# AIM9, Altered inheritance of mitochondria protein 9, mitochondrial, Saccharomyces cerevisiae

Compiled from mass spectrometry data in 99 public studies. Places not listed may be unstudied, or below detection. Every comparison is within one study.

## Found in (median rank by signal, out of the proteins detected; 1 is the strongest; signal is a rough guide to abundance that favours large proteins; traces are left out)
- cultured cells [#640 of 3000 (81 studies, middle half 480 to 850)]
- colonies [#690 of 2500 (1 study)]
- meiotic cells [#710 of 2600 (1 study)]

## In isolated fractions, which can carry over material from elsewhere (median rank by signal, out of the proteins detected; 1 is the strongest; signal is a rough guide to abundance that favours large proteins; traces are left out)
- cultured cells, carbonate-washed membranes [#100 of 2900 (1 study)]
- cultured cells, mitochondria [#110 of 2600 (7 studies, 45 to 450)]
- cultured cells, crude membranes [#290 of 3500 (1 study)]
- cultured cells, 3,000 g pellet [#430 of 3900 (1 study)]
- cultured cells, vacuoles [#270 of 1200 (3 studies, 160 to 310)]
- cultured cells, 1,000 g pellet [#520 of 3900 (1 study)]
- cultured cells, ER membranes, Rtn1 immunoisolation [#360 of 1600 (1 study)]
- cultured cells, ER membranes, Elo3 immunoisolation [#440 of 2100 (1 study)]
- cultured cells, nucleus [#620 of 3400 (2 studies, 560 to 680)]
- cultured cells, soluble fraction [#680 of 2700 (2 studies, 650 to 700)]
- cultured cells, chromatin [#880 of 4300 (2 studies, 690 to 1100)]
- cultured cells, insoluble fraction [#880 of 3300 (1 study)]
- cultured cells, 6,000 g pellet [#1100 of 4000 (1 study)]

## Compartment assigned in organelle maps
- mitochondrion [yeast cells]

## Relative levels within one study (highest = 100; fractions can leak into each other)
- fractions of cultured cells: carbonate-washed membranes 100, ER membranes, Rtn1 immunoisolation 80, crude membranes 54, whole 49

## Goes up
- tunicamycin (4 h) vs untreated, in wild-type Saccharomyces cerevisiae cells grown in SCD medium: 1.5× (n=4)
- Zeocin vs untreated, in wild-type cells, in chromatin fraction of alpha-factor G1-arrested Saccharomyces cerevisiae cells: 1.4× (n=3)

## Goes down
- nitrogen limitation (C/N 50) vs carbon limitation, in Saccharomyces cerevisiae chemostat cultures at dilution rate 0.2 per hour: 1.3× (n=2)
- ups1Δ vs wild type, in Saccharomyces cerevisiae cells grown in synthetic complete glucose medium: 2.7× (n=4)
- 37 °C vs 23 °C in wild type, in mitochondria isolated from Saccharomyces cerevisiae YPH499 cells: 1.7× (n=4)

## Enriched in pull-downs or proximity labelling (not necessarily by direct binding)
- ALFA-tagged Lcb1 lacking transmembrane helix 1 pull-down vs untagged control pull-down, in anti-ALFA pull-downs from Saccharomyces cerevisiae cells: 2.1× (n=3)

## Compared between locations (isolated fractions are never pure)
- Elo3-isolated ER membranes vs whole cell lysate, in Saccharomyces cerevisiae cells expressing Elo3 bait grown in SCD complete medium: 1.5× higher (n=3)
- Rtn1-isolated ER membranes vs whole cell lysate, in Saccharomyces cerevisiae cells expressing Rtn1 bait grown in SCD complete medium: 1.6× higher (n=3)